DEACI_2053 – Flagellin in Acididesulfobacillus acetoxydans

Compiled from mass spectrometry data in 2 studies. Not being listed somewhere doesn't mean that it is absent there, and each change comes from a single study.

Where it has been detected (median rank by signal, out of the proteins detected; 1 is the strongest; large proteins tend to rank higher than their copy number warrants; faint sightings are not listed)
  cultured cells [rank 900 of 1500 (1 study)]

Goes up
  nitrate vs sulfate as electron acceptor, in Acididesulfobacillus acetoxydans cultures: 4.6x (n=4)

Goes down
  pH 3.9 vs pH 5.0 growth, in Acididesulfobacillus acetoxydans strain INE biomass grown in batch bioreactors on glycerol and sulfate: 4.7x (n=2)